**SEC61A1 SEC61 translocon subunit alpha 1, Sus scrofa**

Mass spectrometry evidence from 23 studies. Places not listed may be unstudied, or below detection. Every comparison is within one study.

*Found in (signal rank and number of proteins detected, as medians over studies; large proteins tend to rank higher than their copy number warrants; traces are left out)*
- duodenum	no. 200 of 3500 (1 study)
- pancreas	no. 270 of 6500 (2 studies, 250 to 290)
- cecum	no. 230 of 3500 (1 study)
- granulosa cells	no. 350 of 3100 (1 study)
- jejunum	no. 370 of 3500 (1 study)
- ileum	no. 410 of 3300 (1 study)
- proximal colon	no. 490 of 3500 (1 study)
- distal colon	no. 480 of 3200 (1 study)
- anterior pituitary cells	no. 740 of 6400 (1 study)
- pancreatic ductal organoids	no. 870 of 8300 (1 study)
- liver	no. 640 of 3700 (2 studies, 440 to 840)
- stomach pylorus	no. 600 of 3000 (1 study)
- lung	no. 920 of 6100 (1 study)
- pituitary gland	no. 1100 of 6400 (1 study)
- endometrium	no. 1400 of 5100 (1 study)
- IPEC-J2 cells	no. 870 of 2000 (1 study)
- kidney	no. 1100 of 3300 (1 study)
- lung	no. 1300 of 4600 (1 study)
- glomerulus	no. 750 of 1400 (1 study)
- jejunum	no. 780 of 1300 (1 study)
- jejunum (Sus scrofa domesticus with Porcine epidemic diarrhea virus)	no. 790 of 1300 (1 study)
- IPEC-J2 cells (Sus scrofa with Salmonella enterica)	no. 1100 of 2100 (1 study)
- longissimus dorsi muscle	no. 1800 of 5100 (1 study)
- vocal fold	no. 1000 of 1600 (1 study)
- breast	no. 1300 of 2200 (1 study)
- lung lower lobe	no. 1600 of 3200 (1 study)
- airway leukocytes	no. 1400 of 2400 (1 study)
- lung upper lobe	no. 1700 of 2900 (1 study)
- peripheral blood mononuclear cells	no. 2000 of 2800 (1 study)

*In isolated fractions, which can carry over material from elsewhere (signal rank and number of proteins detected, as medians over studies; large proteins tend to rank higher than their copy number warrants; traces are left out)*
- gastric parietal cells, stimulation-associated vesicles	no. 660 of 2400 (1 study)

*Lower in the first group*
- longissimus dorsi muscle of large-body Lijiang pigs | 6 months vs 0 months old, large-body Lijiang pigs | 1.9x (n=3)
- longissimus dorsi muscle of small-body Lijiang pigs | 6 months vs 0 months old, small-body Lijiang pigs | 1.9x (n=3)